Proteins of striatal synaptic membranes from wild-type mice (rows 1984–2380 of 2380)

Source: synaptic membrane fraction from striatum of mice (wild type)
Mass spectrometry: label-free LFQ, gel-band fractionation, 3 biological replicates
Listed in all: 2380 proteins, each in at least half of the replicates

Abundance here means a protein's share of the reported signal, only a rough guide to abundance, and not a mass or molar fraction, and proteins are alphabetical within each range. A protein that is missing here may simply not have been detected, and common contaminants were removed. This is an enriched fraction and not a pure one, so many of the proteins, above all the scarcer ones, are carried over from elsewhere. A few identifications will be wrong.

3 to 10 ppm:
{"symbol": "Abca1", "name": "Phospholipid-transporting ATPase ABCA1"}
{"symbol": "Abca5", "name": "Cholesterol transporter ABCA5"}
{"symbol": "Abcb10", "name": "ATP-binding cassette sub-family B member 10, mitochondrial"}
{"symbol": "Abcd2", "name": "ATP-binding cassette sub-family D member 2"}
{"symbol": "Abhd17b", "name": "Alpha/beta hydrolase domain-containing protein 17B"}
{"symbol": "Acap2", "name": "Arf-GAP with coiled-coil, ANK repeat and PH domain-containing protein 2"}
{"symbol": "Aco1", "name": "Cytoplasmic aconitate hydratase"}
{"symbol": "Acot8", "name": "Acyl-coenzyme A thioesterase 8"}
{"symbol": "Acy1", "name": "Aminoacylase-1"}
{"symbol": "Adcy3", "name": "Adenylate cyclase type 3"}
{"symbol": "Adgra1", "name": "Adhesion G protein-coupled receptor A1"}
{"symbol": "Ado", "name": "2-aminoethanethiol dioxygenase"}
{"symbol": "Adss2", "name": "Adenylosuccinate synthetase isozyme 2"}
{"symbol": "Ahsa1", "name": "Activator of 90 kDa heat shock protein ATPase homolog 1"}
{"symbol": "Aip", "name": "AH receptor-interacting protein"}
{"symbol": "Aplp1", "name": "Amyloid beta precursor like protein 1"}
{"symbol": "Arhgap21", "name": "Rho GTPase-activating protein 21"}
{"symbol": "Arhgef9", "name": "Rho guanine nucleotide exchange factor 9"}
{"symbol": "Arrb1", "name": "Beta-arrestin-1"}
{"symbol": "Arxes2/Arxes1", "name": "Adipocyte-related X-chromosome expressed sequence 2"}
{"symbol": "Asap1", "name": "Arf-GAP with SH3 domain, ANK repeat and PH domain-containing protein 1"}
{"symbol": "Asl", "name": "Argininosuccinate lyase"}
{"symbol": "Aspa", "name": "Aspartoacylase"}
{"symbol": "Atp8a2", "name": "Phospholipid-transporting ATPase IB"}
{"symbol": "Atpaf2", "name": "ATP synthase mitochondrial F1 complex assembly factor 2"}
{"symbol": "Atrn", "name": "Attractin"}
{"symbol": "Avl9", "name": "Late secretory pathway protein AVL9 homolog"}
{"symbol": "Bcr", "name": "Breakpoint cluster region protein"}
{"symbol": "Bmpr2", "name": "Bone morphogenetic protein receptor type-2"}
{"symbol": "Bnip1", "name": "Vesicle transport protein SEC20"}
{"symbol": "Brsk2", "name": "Serine/threonine-protein kinase BRSK2"}
{"symbol": "Btbd8", "name": "BTB/POZ domain-containing protein 8"}
{"symbol": "C1ql3/C1ql2", "name": "Complement C1q-like protein 3"}
{"symbol": "C2cd4c", "name": "C2 calcium-dependent domain-containing protein 4C"}
{"symbol": "Ca10", "name": "Carbonic anhydrase-related protein 10"}
{"symbol": "Ca4", "name": "Carbonic anhydrase 4"}
{"symbol": "Cacnb2", "name": "Voltage-dependent L-type calcium channel subunit beta-2"}
{"symbol": "Cadps2", "name": "Calcium-dependent secretion activator 2"}
{"symbol": "Calcoco1", "name": "Calcium-binding and coiled-coil domain-containing protein 1"}
{"symbol": "Cc2d1a", "name": "Coiled-coil and C2 domain-containing protein 1A"}
{"symbol": "Ccdc177", "name": "Coiled-coil domain-containing protein 177"}
{"symbol": "Cdc42bpb", "name": "Serine/threonine-protein kinase MRCK beta"}
{"symbol": "Cdh6", "name": "Cadherin-6"}
{"symbol": "Cdkl5", "name": "Cyclin-dependent kinase-like 5"}
{"symbol": "Chid1", "name": "Chitinase domain-containing protein 1"}
{"symbol": "Clcn3", "name": "H(+)/Cl(-) exchange transporter 3"}
{"symbol": "Clint1", "name": "Clathrin interactor 1"}
{"symbol": "Clip3", "name": "CAP-Gly domain-containing linker protein 3"}
{"symbol": "Clvs1", "name": "Clavesin-1"}
{"symbol": "Cnnm2", "name": "Metal transporter CNNM2"}
{"symbol": "Cntnap5a", "name": "Contactin-associated protein like 5-1"}
{"symbol": "Coasy", "name": "Bifunctional coenzyme A synthase"}
{"symbol": "Coq3", "name": "Ubiquinone biosynthesis O-methyltransferase, mitochondrial"}
{"symbol": "Coro7", "name": "Coronin-7"}
{"symbol": "Cpox", "name": "Oxygen-dependent coproporphyrinogen-III oxidase, mitochondrial"}
{"symbol": "Crtac1", "name": "Cartilage acidic protein 1"}
{"symbol": "Cryzl2", "name": "Quinone oxidoreductase-like protein 2"}
{"symbol": "Csde1", "name": "Cold shock domain-containing protein E1"}
{"symbol": "Csnk1e", "name": "Casein kinase I isoform epsilon"}
{"symbol": "Ctsa", "name": "Lysosomal protective protein"}
{"symbol": "Daam2", "name": "Disheveled-associated activator of morphogenesis 2"}
{"symbol": "Dab2ip", "name": "Disabled homolog 2-interacting protein"}
{"symbol": "Ddah2", "name": "Putative hydrolase DDAH2"}
{"symbol": "Ddrgk1", "name": "DDRGK domain-containing protein 1"}
{"symbol": "Ddx5/Ddx17", "name": "Probable ATP-dependent RNA helicase DDX5"}
{"symbol": "Ddx6", "name": "Probable ATP-dependent RNA helicase DDX6"}
{"symbol": "Dgkz", "name": "Diacylglycerol kinase zeta"}
{"symbol": "Dhrs7", "name": "Dehydrogenase/reductase SDR family member 7"}
{"symbol": "Dnaja4", "name": "DnaJ homolog subfamily A member 4"}
{"symbol": "Dnajb4", "name": "DnaJ homolog subfamily B member 4"}
{"symbol": "Dner", "name": "Delta and Notch-like epidermal growth factor-related receptor"}
{"symbol": "Echdc1", "name": "Ethylmalonyl-CoA decarboxylase"}
{"symbol": "Ecsit", "name": "Evolutionarily conserved signaling intermediate in Toll pathway, mitochondrial"}
{"symbol": "Edil3", "name": "EGF-like repeat and discoidin I-like domain-containing protein 3"}
{"symbol": "Egfr", "name": "Epidermal growth factor receptor"}
{"symbol": "Ehd4", "name": "EH domain-containing protein 4"}
{"symbol": "Eif2s3x", "name": "Eukaryotic translation initiation factor 2 subunit 3, X-linked"}
{"symbol": "Elmo2", "name": "Engulfment and cell motility protein 2"}
{"symbol": "Elmod2", "name": "ELMO domain-containing protein 2"}
{"symbol": "Emc3", "name": "ER membrane protein complex subunit 3"}
{"symbol": "Emd", "name": "Emerin"}
{"symbol": "Enah", "name": "Protein enabled homolog"}
{"symbol": "Epb41", "name": "Protein 4.1"}
{"symbol": "Ephb6", "name": "Ephrin type-B receptor 6"}
{"symbol": "Ephx2", "name": "Bifunctional epoxide hydrolase 2"}
{"symbol": "Epn2", "name": "Epsin-2"}
{"symbol": "Evl", "name": "Ena/VASP-like protein"}
{"symbol": "Exoc3", "name": "Exocyst complex component 3"}
{"symbol": "Exoc8", "name": "Exocyst complex component 8"}
{"symbol": "Fam171b", "name": "Protein FAM171B"}
{"symbol": "Fam3c", "name": "Protein FAM3C"}
{"symbol": "Fbxl17", "name": "F-box/LRR-repeat protein 17"}
{"symbol": "Fdxr", "name": "NADPH:adrenodoxin oxidoreductase, mitochondrial"}
{"symbol": "Fhit", "name": "Bis(5'-adenosyl)-triphosphatase"}
{"symbol": "Fn3krp", "name": "Ketosamine-3-kinase"}
{"symbol": "Frs3", "name": "Fibroblast growth factor receptor substrate 3"}
{"symbol": "Gaa", "name": "Lysosomal alpha-glucosidase"}
{"symbol": "Gabra3", "name": "Gamma-aminobutyric acid receptor subunit alpha-3"}
{"symbol": "Gabrd", "name": "Gamma-aminobutyric acid receptor subunit delta"}
{"symbol": "Gak", "name": "Cyclin-G-associated kinase"}
{"symbol": "Gcdh", "name": "Glutaryl-CoA dehydrogenase, mitochondrial"}
{"symbol": "Gclc", "name": "Glutamate--cysteine ligase catalytic subunit"}
{"symbol": "Gmps", "name": "GMP synthase [glutamine-hydrolyzing]"}
{"symbol": "Grik3", "name": "Glutamate receptor ionotropic, kainate 3"}
{"symbol": "Gripap1", "name": "GRIP1-associated protein 1"}
{"symbol": "Gss", "name": "Glutathione synthetase"}
{"symbol": "Guf1", "name": "Translation factor Guf1, mitochondrial"}
{"symbol": "Hacl1", "name": "2-hydroxyacyl-CoA lyase 1"}
{"symbol": "Hapln4", "name": "Hyaluronan and proteoglycan link protein 4"}
{"symbol": "Heph", "name": "Hephaestin"}
{"symbol": "Hmgcs1", "name": "Hydroxymethylglutaryl-CoA synthase, cytoplasmic"}
{"symbol": "Hnmt", "name": "Histamine N-methyltransferase"}
{"symbol": "Hscb", "name": "Iron-sulfur cluster co-chaperone protein HscB"}
{"symbol": "Hsd11b1", "name": "11-beta-hydroxysteroid dehydrogenase 1"}
{"symbol": "Hsd17b11", "name": "Estradiol 17-beta-dehydrogenase 11"}
{"symbol": "Ica1", "name": "Islet cell autoantigen 1"}
{"symbol": "Ide", "name": "Insulin-degrading enzyme"}
{"symbol": "Il6st", "name": "Interleukin-6 receptor subunit beta"}
{"symbol": "Inpp1", "name": "Inositol polyphosphate 1-phosphatase"}
{"symbol": "Ipo9", "name": "Importin-9"}
{"symbol": "Itpka", "name": "Inositol-trisphosphate 3-kinase A"}
{"symbol": "Itpr1", "name": "Inositol 1,4,5-trisphosphate-gated calcium channel ITPR1"}
{"symbol": "Kars1", "name": "Lysine--tRNA ligase"}
{"symbol": "Kcnb1", "name": "Potassium voltage-gated channel subfamily B member 1"}
{"symbol": "Kcnt1", "name": "Potassium channel subfamily T member 1"}
{"symbol": "Kpna4", "name": "Importin subunit alpha-3"}
{"symbol": "Kpna6/Kpna1", "name": "Importin subunit alpha-7"}
{"symbol": "Lgi2", "name": "Leucine-rich repeat LGI family member 2"}
{"symbol": "Lgi3", "name": "Leucine-rich repeat LGI family member 3"}
{"symbol": "Lingo3", "name": "Leucine-rich repeat and immunoglobulin-like domain-containing nogo receptor-interacting protein 3"}
{"symbol": "Lrfn5", "name": "Leucine-rich repeat and fibronectin type-III domain-containing protein 5"}
{"symbol": "Lrig1", "name": "Leucine-rich repeats and immunoglobulin-like domains protein 1"}
{"symbol": "Lrrc4c", "name": "Leucine-rich repeat-containing protein 4C"}
{"symbol": "Manf", "name": "Mesencephalic astrocyte-derived neurotrophic factor"}
{"symbol": "Mapk10", "name": "Mitogen-activated protein kinase 10"}
{"symbol": "Mavs", "name": "Mitochondrial antiviral-signaling protein"}
{"symbol": "Mdp1", "name": "Magnesium-dependent phosphatase 1"}
{"symbol": "Micu1", "name": "Calcium uptake protein 1, mitochondrial"}
{"symbol": "Mrpl1", "name": "Large ribosomal subunit protein uL1m"}
{"symbol": "Mrpl13", "name": "Large ribosomal subunit protein uL13m"}
{"symbol": "Mrpl19", "name": "Large ribosomal subunit protein bL19m"}
{"symbol": "Mrpl21", "name": "Large ribosomal subunit protein bL21m"}
{"symbol": "Mrpl23", "name": "Large ribosomal subunit protein uL23m"}
{"symbol": "Mrpl37", "name": "Large ribosomal subunit protein mL37"}
{"symbol": "Mrpl47", "name": "Large ribosomal subunit protein uL29m"}
{"symbol": "Mrpl58", "name": "Large ribosomal subunit protein mL62"}
{"symbol": "Mrps9", "name": "Small ribosomal subunit protein uS9m"}
{"symbol": "Msn", "name": "Moesin"}
{"symbol": "Msrb2", "name": "Methionine-R-sulfoxide reductase B2, mitochondrial"}
{"symbol": "Mtmr1", "name": "Phosphatidylinositol-3-phosphate phosphatase MTMR1"}
{"symbol": "Mtmr9", "name": "Myotubularin-related protein 9"}
{"symbol": "Myl4/Myl3", "name": "Myosin light chain 4"}
{"symbol": "Nae1", "name": "NEDD8-activating enzyme E1 regulatory subunit"}
{"symbol": "Ndufaf1", "name": "Complex I intermediate-associated protein 30, mitochondrial"}
{"symbol": "Necab1", "name": "N-terminal EF-hand calcium-binding protein 1"}
{"symbol": "Nedd4l/Nedd4", "name": "E3 ubiquitin-protein ligase NEDD4-like"}
{"symbol": "Neto1", "name": "Neuropilin and tolloid-like protein 1"}
{"symbol": "Neto2", "name": "Neuropilin and tolloid-like protein 2"}
{"symbol": "Nisch", "name": "Nischarin"}
{"symbol": "Nrbp2", "name": "Nuclear receptor-binding protein 2"}
{"symbol": "Nrp1", "name": "Neuropilin-1"}
{"symbol": "Ntng2", "name": "Netrin-G2"}
{"symbol": "Nwd2", "name": "NACHT and WD repeat domain-containing protein 2"}
{"symbol": "Osbp", "name": "Oxysterol-binding protein 1"}
{"symbol": "Osbpl1a", "name": "Oxysterol-binding protein-related protein 1"}
{"symbol": "Osbpl8", "name": "Oxysterol-binding protein-related protein 8"}
{"symbol": "Oxsm", "name": "3-oxoacyl-[acyl-carrier-protein] synthase, mitochondrial"}
{"symbol": "Pam", "name": "Peptidyl-glycine alpha-amidating monooxygenase"}
{"symbol": "Pcdhga4", "name": "Protocadherin gamma-A4"}
{"symbol": "Pcp4", "name": "Calmodulin regulator protein PCP4"}
{"symbol": "Pcyox1l", "name": "Prenylcysteine oxidase 1-like"}
{"symbol": "Pfdn2", "name": "Prefoldin subunit 2"}
{"symbol": "Pgam2", "name": "Phosphoglycerate mutase 2"}
{"symbol": "Pgbd5", "name": "PiggyBac transposable element-derived protein 5"}
{"symbol": "Phaf1", "name": "Phagosome assembly factor 1"}
{"symbol": "Pi4k2a", "name": "Phosphatidylinositol 4-kinase type 2-alpha"}
{"symbol": "Pip4p2", "name": "Type 2 phosphatidylinositol 4,5-bisphosphate 4-phosphatase"}
{"symbol": "Pitpnm1", "name": "Membrane-associated phosphatidylinositol transfer protein 1"}
{"symbol": "Plcg1", "name": "1-phosphatidylinositol 4,5-bisphosphate phosphodiesterase gamma-1"}
{"symbol": "Plcl2", "name": "Inactive phospholipase C-like protein 2"}
{"symbol": "Plpp4", "name": "Phospholipid phosphatase 4"}
{"symbol": "Plpp6", "name": "Polyisoprenoid diphosphate/phosphate phosphohydrolase PLPP6"}
{"symbol": "Plxnc1", "name": "Plexin-C1"}
{"symbol": "Pmm2", "name": "Phosphomannomutase 2"}
{"symbol": "Pnp", "name": "Purine nucleoside phosphorylase"}
{"symbol": "Ppm1f", "name": "Protein phosphatase 1F"}
{"symbol": "Ppp1r16b", "name": "Protein phosphatase 1 regulatory inhibitor subunit 16B"}
{"symbol": "Ppp1r21", "name": "Protein phosphatase 1 regulatory subunit 21"}
{"symbol": "Ppp2r5a", "name": "Serine/threonine-protein phosphatase 2A 56 kDa regulatory subunit alpha isoform"}
{"symbol": "Ppp2r5c", "name": "Serine/threonine-protein phosphatase 2A 56 kDa regulatory subunit gamma isoform"}
{"symbol": "Ppp6c", "name": "Serine/threonine-protein phosphatase 6 catalytic subunit"}
{"symbol": "Preb", "name": "Guanine nucleotide-exchange factor SEC12"}
{"symbol": "Prkar1b", "name": "cAMP-dependent protein kinase type I-beta regulatory subunit"}
{"symbol": "Prkcd", "name": "Protein kinase C delta type"}
{"symbol": "Prmt1", "name": "Protein arginine N-methyltransferase 1"}
{"symbol": "Prune1", "name": "Exopolyphosphatase PRUNE1"}
{"symbol": "Psmc3", "name": "26S proteasome regulatory subunit 6A"}
{"symbol": "Psmd5", "name": "26S proteasome non-ATPase regulatory subunit 5"}
{"symbol": "Ptk2b", "name": "Protein-tyrosine kinase 2-beta"}
{"symbol": "Ptprj", "name": "Receptor-type tyrosine-protein phosphatase eta"}
{"symbol": "Q8C3W1", "name": "Uncharacterized protein C1orf198 homolog"}
{"symbol": "Rab22a", "name": "Ras-related protein Rab-22A"}
{"symbol": "Rab26", "name": "Ras-related protein Rab-26"}
{"symbol": "Rab3gap1", "name": "Rab3 GTPase-activating protein catalytic subunit"}
{"symbol": "Rab3gap2", "name": "Rab3 GTPase-activating protein non-catalytic subunit"}
{"symbol": "Rabgap1", "name": "Rab GTPase-activating protein 1"}
{"symbol": "Rabl6", "name": "Rab-like protein 6"}
{"symbol": "Rars1", "name": "Arginine--tRNA ligase, cytoplasmic"}
{"symbol": "Rb1cc1", "name": "RB1-inducible coiled-coil protein 1"}
{"symbol": "Rdh11", "name": "Retinol dehydrogenase 11"}
{"symbol": "Reep1", "name": "Receptor expression-enhancing protein 1"}
{"symbol": "Rem2", "name": "GTP-binding protein REM 2"}
{"symbol": "Rgma", "name": "Repulsive guidance molecule A"}
{"symbol": "Rgs20", "name": "Regulator of G-protein signaling 20"}
{"symbol": "Rgs6", "name": "Regulator of G-protein signaling 6"}
{"symbol": "Rimbp2", "name": "RIMS-binding protein 2"}
{"symbol": "Rmc1", "name": "Regulator of MON1-CCZ1 complex"}
{"symbol": "Rpl3", "name": "Large ribosomal subunit protein uL3"}
{"symbol": "Rraga/Rragb", "name": "Ras-related GTP-binding protein A"}
{"symbol": "Rtn4rl2", "name": "Reticulon-4 receptor-like 2"}
{"symbol": "Ruvbl1", "name": "RuvB-like 1"}
{"symbol": "Sar1a", "name": "Small COPII coat GTPase SAR1A"}
{"symbol": "Sarm1", "name": "NAD(+) hydrolase SARM1"}
{"symbol": "Scamp2", "name": "Secretory carrier-associated membrane protein 2"}
{"symbol": "Scfd1", "name": "Sec1 family domain-containing protein 1"}
{"symbol": "Scn8a", "name": "Sodium channel protein type 8 subunit alpha"}
{"symbol": "Sdc4", "name": "Syndecan-4"}
{"symbol": "Sdcbp", "name": "Syntenin-1"}
{"symbol": "Sec23a", "name": "Protein transport protein Sec23A"}
{"symbol": "Sec31a", "name": "Protein transport protein Sec31A"}
{"symbol": "Sec62", "name": "Translocation protein SEC62"}
{"symbol": "Sema4b", "name": "Semaphorin-4B"}
{"symbol": "Serpina3k", "name": "Serine protease inhibitor A3K"}
{"symbol": "Serpinb1a", "name": "Leukocyte elastase inhibitor A"}
{"symbol": "Sez6l2", "name": "Seizure 6-like protein 2"}
{"symbol": "Sfxn4", "name": "Sideroflexin-4"}
{"symbol": "Sh3gl3", "name": "Endophilin-A3"}
{"symbol": "Slc18a3", "name": "Vesicular acetylcholine transporter"}
{"symbol": "Slc20a1", "name": "Sodium-dependent phosphate transporter 1"}
{"symbol": "Slc24a4", "name": "Sodium/potassium/calcium exchanger 4"}
{"symbol": "Slc25a16", "name": "Solute carrier family 25 member 16"}
{"symbol": "Slc25a19", "name": "Mitochondrial thiamine pyrophosphate carrier"}
{"symbol": "Slc25a32", "name": "Solute carrier family 25 member 32"}
{"symbol": "Slc25a40", "name": "Mitochondrial glutathione transporter SLC25A40"}
{"symbol": "Slc29a1", "name": "Equilibrative nucleoside transporter 1"}
{"symbol": "Slc39a10", "name": "Zinc transporter ZIP10"}
{"symbol": "Slc39a6", "name": "Zinc transporter ZIP6"}
{"symbol": "Slc4a1", "name": "Band 3 anion transport protein"}
{"symbol": "Slc4a7", "name": "Sodium bicarbonate cotransporter 3"}
{"symbol": "Slc5a7", "name": "High affinity choline transporter 1"}
{"symbol": "Smap2", "name": "Stromal membrane-associated protein 2"}
{"symbol": "Snx30", "name": "Sorting nexin-30"}
{"symbol": "Snx5", "name": "Sorting nexin-5"}
{"symbol": "Snx6", "name": "Sorting nexin-6"}
{"symbol": "Sorcs3", "name": "VPS10 domain-containing receptor SorCS3"}
{"symbol": "Spcs2", "name": "Signal peptidase complex subunit 2"}
{"symbol": "Srm", "name": "Spermidine synthase"}
{"symbol": "Srprb", "name": "Signal recognition particle receptor subunit beta"}
{"symbol": "Stk24", "name": "Serine/threonine-protein kinase 24"}
{"symbol": "Strip1/Strip2", "name": "Striatin-interacting protein 1"}
{"symbol": "Strn4", "name": "Striatin-4"}
{"symbol": "Stt3a", "name": "Dolichyl-diphosphooligosaccharide--protein glycosyltransferase subunit STT3A"}
{"symbol": "Stx2", "name": "Syntaxin-2"}
{"symbol": "Syncrip", "name": "Heterogeneous nuclear ribonucleoprotein Q"}
{"symbol": "Tbrg4", "name": "FAST kinase domain-containing protein 4"}
{"symbol": "Tceal5/Tceal3", "name": "Transcription elongation factor A protein-like 5"}
{"symbol": "Tenm1", "name": "Teneurin-1"}
{"symbol": "Tenm3", "name": "Teneurin-3"}
{"symbol": "Tmem106b", "name": "Transmembrane protein 106B"}
{"symbol": "Tmem143", "name": "Transmembrane protein 143"}
{"symbol": "Tmem63b", "name": "Mechanosensitive cation channel TMEM63B"}
{"symbol": "Tmem94", "name": "Transmembrane protein 94"}
{"symbol": "Tmx4", "name": "Thioredoxin-related transmembrane protein 4"}
{"symbol": "Tnpo3", "name": "Transportin-3"}
{"symbol": "Tom1", "name": "Target of Myb1 membrane trafficking protein"}
{"symbol": "Tomm34", "name": "Mitochondrial import receptor subunit TOM34"}
{"symbol": "Tpbg", "name": "Trophoblast glycoprotein"}
{"symbol": "Tpd52l1", "name": "Tumor protein D53"}
{"symbol": "Trappc9", "name": "Trafficking protein particle complex subunit 9"}
{"symbol": "Trim9", "name": "E3 ubiquitin-protein ligase TRIM9"}
{"symbol": "Trp53i11", "name": "Tumor protein p53-inducible protein 11"}
{"symbol": "Tubb6", "name": "Tubulin beta-6 chain"}
{"symbol": "Tusc3", "name": "Dolichyl-diphosphooligosaccharide--protein glycosyltransferase subunit TUSC3"}
{"symbol": "Uba3", "name": "NEDD8-activating enzyme E1 catalytic subunit"}
{"symbol": "Uggt1", "name": "UDP-glucose:glycoprotein glucosyltransferase 1"}
{"symbol": "Usp30", "name": "Ubiquitin carboxyl-terminal hydrolase 30"}
{"symbol": "Vps13a", "name": "Intermembrane lipid transfer protein VPS13A"}
{"symbol": "Vps33b", "name": "Vacuolar protein sorting-associated protein 33B"}
{"symbol": "Vps53", "name": "Vacuolar protein sorting-associated protein 53 homolog"}
{"symbol": "Wasl", "name": "Actin nucleation-promoting factor WASL"}
{"symbol": "Wdr77", "name": "Methylosome protein WDR77"}
{"symbol": "Wwox", "name": "WW domain-containing oxidoreductase"}
{"symbol": "Xpnpep1", "name": "Xaa-Pro aminopeptidase 1"}
{"symbol": "Yars2", "name": "Tyrosine--tRNA ligase, mitochondrial"}
{"symbol": "Yif1b", "name": "Protein YIF1B"}
{"symbol": "Yme1l1", "name": "ATP-dependent zinc metalloprotease YME1L1"}
{"symbol": "Zc2hc1a", "name": "Zinc finger C2HC domain-containing protein 1A"}
{"symbol": "Zdhhc5", "name": "Palmitoyltransferase ZDHHC5"}
{"symbol": "Znf365", "name": "Protein ZNF365"}

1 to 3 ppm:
{"gene": "Abcg2", "description": "Broad substrate specificity ATP-binding cassette transporter ABCG2"}
{"gene": "Acvr1b", "description": "Activin receptor type-1B"}
{"gene": "Adam9", "description": "Disintegrin and metalloproteinase domain-containing protein 9"}
{"gene": "Adpgk", "description": "ADP-dependent glucokinase"}
{"gene": "Adprs", "description": "ADP-ribosylhydrolase ARH3"}
{"gene": "Agap1", "description": "Arf-GAP with GTPase, ANK repeat and PH domain-containing protein 1"}
{"gene": "Akap1", "description": "A-kinase anchor protein 1, mitochondrial"}
{"gene": "Arhgap35", "description": "Rho GTPase-activating protein 35"}
{"gene": "Arhgap39", "description": "Rho GTPase-activating protein 39"}
{"gene": "Armcx3", "description": "Armadillo repeat-containing X-linked protein 3"}
{"gene": "Astn2", "description": "Astrotactin-2"}
{"gene": "Atl3", "description": "Atlastin-3"}
{"gene": "Bckdk", "description": "Branched-chain alpha-ketoacid dehydrogenase kinase"}
{"gene": "Brox", "description": "BRO1 domain-containing protein BROX"}
{"gene": "C2cd5", "description": "C2 domain-containing protein 5"}
{"gene": "Cd99l2", "description": "CD99 antigen-like protein 2"}
{"gene": "Cep170", "description": "Centrosomal protein of 170 kDa"}
{"gene": "Chrna4", "description": "Neuronal acetylcholine receptor subunit alpha-4"}
{"gene": "Clstn3", "description": "Calsyntenin-3"}
{"gene": "Clvs2", "description": "Clavesin-2"}
{"gene": "Cntn6", "description": "Contactin-6"}
{"gene": "Cpm", "description": "Carboxypeptidase M"}
{"gene": "Dars2", "description": "Aspartate--tRNA ligase, mitochondrial"}
{"gene": "Dcc", "description": "Netrin receptor DCC"}
{"gene": "Ddx3y", "description": "ATP-dependent RNA helicase DDX3Y"}
{"gene": "Dgkq", "description": "Diacylglycerol kinase theta"}
{"gene": "Dnajb11", "description": "DnaJ homolog subfamily B member 11"}
{"gene": "Dock3", "description": "Dedicator of cytokinesis protein 3"}
{"gene": "Dock9", "description": "Dedicator of cytokinesis protein 9"}
{"gene": "Eif5", "description": "Eukaryotic translation initiation factor 5"}
{"gene": "Ermn", "description": "Ermin"}
{"gene": "Exoc5", "description": "Exocyst complex component 5"}
{"gene": "Exoc7", "description": "Exocyst complex component 7"}
{"gene": "Faah", "description": "Fatty-acid amide hydrolase 1"}
{"gene": "Fah", "description": "Fumarylacetoacetase"}
{"gene": "FAM120A", "description": "Constitutive coactivator of PPAR-gamma-like protein 1"}
{"gene": "Faxc", "description": "Failed axon connections homolog"}
{"gene": "Flad1", "description": "FAD synthase"}
{"gene": "Gfm1", "description": "Elongation factor G, mitochondrial"}
{"gene": "Gipc1", "description": "PDZ domain-containing protein GIPC1"}
{"gene": "Hax1", "description": "HCLS1-associated protein X-1"}
{"gene": "Ilvbl", "description": "2-hydroxyacyl-CoA lyase 2"}
{"gene": "Irgq", "description": "Immunity-related GTPase family Q protein"}
{"gene": "Jcad", "description": "Junctional cadherin 5-associated protein"}
{"gene": "Jph3", "description": "Junctophilin-3"}
{"gene": "Kcnh1", "description": "Voltage-gated delayed rectifier potassium channel KCNH1"}
{"gene": "Kit", "description": "Mast/stem cell growth factor receptor Kit"}
{"gene": "Lpcat4", "description": "Lysophospholipid acyltransferase LPCAT4"}
{"gene": "Lrfn4", "description": "Leucine-rich repeat and fibronectin type-III domain-containing protein 4"}
{"gene": "Lrrc8c", "description": "Volume-regulated anion channel subunit LRRC8C"}
{"gene": "Lrrc8d", "description": "Volume-regulated anion channel subunit LRRC8D"}
{"gene": "Lrtm2", "description": "Leucine-rich repeat and transmembrane domain-containing protein 2"}
{"gene": "Magi1", "description": "Membrane-associated guanylate kinase, WW and PDZ domain-containing protein 1"}
{"gene": "Mast3", "description": "Microtubule-associated serine/threonine-protein kinase 3"}
{"gene": "Mia3", "description": "Transport and Golgi organization protein 1 homolog"}
{"gene": "Miga2", "description": "Mitoguardin 2"}
{"gene": "Mpp1", "description": "55 kDa erythrocyte membrane protein"}
{"gene": "Mtor", "description": "Serine/threonine-protein kinase mTOR"}
{"gene": "Ndufaf7", "description": "Protein arginine methyltransferase NDUFAF7, mitochondrial"}
{"gene": "Ocrl", "description": "Inositol polyphosphate 5-phosphatase OCRL"}
{"gene": "Pepd", "description": "Xaa-Pro dipeptidase"}
{"gene": "Pgm3", "description": "Phosphoacetylglucosamine mutase"}
{"gene": "Pigs", "description": "GPI-anchor transamidase component PIGS"}
{"gene": "Pik3r4", "description": "Phosphoinositide 3-kinase regulatory subunit 4"}
{"gene": "Pip4k2a", "description": "Phosphatidylinositol 5-phosphate 4-kinase type-2 alpha"}
{"gene": "Plxnd1", "description": "Plexin-D1"}
{"gene": "Ppm1b", "description": "Protein phosphatase 1B"}
{"gene": "Ppp2r5b", "description": "Serine/threonine-protein phosphatase 2A 56 kDa regulatory subunit beta isoform"}
{"gene": "Prkaa2", "description": "5'-AMP-activated protein kinase catalytic subunit alpha-2"}
{"gene": "Ptpn23", "description": "Tyrosine-protein phosphatase non-receptor type 23"}
{"gene": "Ptprg", "description": "Receptor-type tyrosine-protein phosphatase gamma"}
{"gene": "Rap1gap2", "description": "Rap1 GTPase-activating protein 2"}
{"gene": "Rgs14", "description": "Regulator of G-protein signaling 14"}
{"gene": "Ric8a", "description": "Chaperone Ric-8A"}
{"gene": "Robo1", "description": "Roundabout homolog 1"}
{"gene": "Serbp1", "description": "SERPINE1 mRNA-binding protein 1"}
{"gene": "Sez6", "description": "Seizure protein 6"}
{"gene": "Sgsm1", "description": "Small G protein signaling modulator 1"}
{"gene": "Slc5a3", "description": "Sodium/myo-inositol cotransporter"}
{"gene": "Spred2", "description": "Sprouty-related, EVH1 domain-containing protein 2"}
{"gene": "Tbcd", "description": "Tubulin-specific chaperone D"}
{"gene": "Tln1", "description": "Talin-1"}
{"gene": "Tnpo2/Tnpo1", "description": "Transportin-2"}
{"gene": "Trim32", "description": "E3 ubiquitin-protein ligase TRIM32"}
{"gene": "Uba6", "description": "Ubiquitin-like modifier-activating enzyme 6"}
{"gene": "Upf1", "description": "Regulator of nonsense transcripts 1"}
{"gene": "Vps11", "description": "Vacuolar protein sorting-associated protein 11 homolog"}
{"gene": "Vps18", "description": "Vacuolar protein sorting-associated protein 18 homolog"}
{"gene": "Vps33a", "description": "Vacuolar protein sorting-associated protein 33A"}
{"gene": "Vps4a/Vps4b/Fignl1", "description": "Vacuolar protein sorting-associated protein 4A"}
{"gene": "Vps52", "description": "Vacuolar protein sorting-associated protein 52 homolog"}
{"gene": "Wars2", "description": "Tryptophan--tRNA ligase, mitochondrial"}
{"gene": "Xpo1", "description": "Exportin-1"}

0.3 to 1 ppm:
{"gene name": "Arfgef3", "protein name": "Brefeldin A-inhibited guanine nucleotide-exchange protein 3"}
{"gene name": "Ephb1", "protein name": "Ephrin type-B receptor 1"}
{"gene name": "Pdzd8", "protein name": "PDZ domain-containing protein 8"}
{"gene name": "Sez6l", "protein name": "Seizure 6-like protein"}
{"gene name": "Unc5a", "protein name": "Netrin receptor UNC5A"}